TOR1A (Torsin), Gallus gallus

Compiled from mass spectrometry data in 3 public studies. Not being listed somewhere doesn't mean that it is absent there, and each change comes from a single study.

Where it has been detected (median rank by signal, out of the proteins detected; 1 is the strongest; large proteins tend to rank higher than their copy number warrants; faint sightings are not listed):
liver	rank 2500 of 5300 (1 study)
DT40 cells	rank 3400 of 6100 (1 study)

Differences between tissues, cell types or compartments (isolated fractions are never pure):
migrasomes (collagen) vs cell body, in Gallus gallus embryo cells: 2.8-fold higher (n=3)
migrasomes (trypsin) vs cell body, in Gallus gallus embryo cells: 2.4-fold higher (n=2)